**Bacillus subtilis suhB, Inositol-1-monophosphatase [Q45499]**

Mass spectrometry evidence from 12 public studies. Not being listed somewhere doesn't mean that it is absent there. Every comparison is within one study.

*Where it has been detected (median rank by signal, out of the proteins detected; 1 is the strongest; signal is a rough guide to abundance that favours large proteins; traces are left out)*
* spores and germinating cells [rank 110 of 1500 (1 study)]
* pellicle biofilm [rank 610 of 2500 (1 study)]
* spores [rank 510 of 1500 (2 studies, 490 to 530)]
* cultured cells [rank 730 of 1700 (8 studies, middle half 500 to 840)]

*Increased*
* 3% ethanol (60 min) vs untreated [Bacillus subtilis PY79 wild-type cells]: 2.2× (n=3)
* 3% ethanol (60 min) vs untreated, in stressosome deletion strain [Bacillus subtilis PY79 cells with clean deletion of rsbRA-rsbS and all other stressosome components]: 2× (n=3)
* 3% ethanol (60 min) vs untreated, in rsbRA/rsbS stop-codon strain [Bacillus subtilis PY79 cells with stop codons in rsbRA and rsbS and deletion of other stressosome components]: 2.5× (n=3)
* transition phase vs late exponential phase, (p)ppGpp0 mutant [Bacillus subtilis 168 cells grown in LB]: 2.9× (n=4)
* transition phase vs late exponential phase, (p)ppGpp0 ymcA double mutant [Bacillus subtilis 168 cells grown in LB]: 1.6× (n=4)